**Rattus norvegicus General transcription factor IIIC subunit 5 (Gtf3c5)**

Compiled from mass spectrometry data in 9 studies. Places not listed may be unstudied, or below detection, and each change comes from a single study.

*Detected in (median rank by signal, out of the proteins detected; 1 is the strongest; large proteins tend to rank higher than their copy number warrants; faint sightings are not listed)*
• INS-1E cells; rank 640 of 10000 (1 study)
• R28 cells; rank 1800 of 4200 (1 study)
• heart primordium; rank 2400 of 7200 (1 study)
• primitive heart tube; rank 3200 of 7100 (1 study)
• thymus; rank 2600 of 3800 (1 study)
• INS-1 cells; rank 3500 of 5000 (1 study)
• NR8383 cells; rank 4100 of 6000 (1 study)
• glomerulus; rank 4200 of 6200 (1 study)
• cultured neuronal cells; rank 4300 of 6300 (1 study)
• neurointermediate lobe of pituitary; rank 5400 of 7800 (1 study)

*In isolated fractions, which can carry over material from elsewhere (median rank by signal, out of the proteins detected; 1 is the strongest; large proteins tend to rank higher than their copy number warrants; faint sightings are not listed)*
• INS-1E cells, nucleus; rank 280 of 9300 (1 study)
• INS-1E cells, membranes; rank 340 of 9300 (1 study)

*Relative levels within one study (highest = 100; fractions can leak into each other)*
• fractions of INS-1E cells: nucleus 100, membranes 50, whole 23, cytoplasm 5

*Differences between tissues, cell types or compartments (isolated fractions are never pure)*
• cytoplasm vs total lysate, in Rattus norvegicus INS-1E cells: 5.9× lower (n=3)
• membrane fraction vs total lysate, in Rattus norvegicus INS-1E cells: 1.7× higher (n=3)
• nucleus vs total lysate, in Rattus norvegicus INS-1E cells: 4× higher (n=3)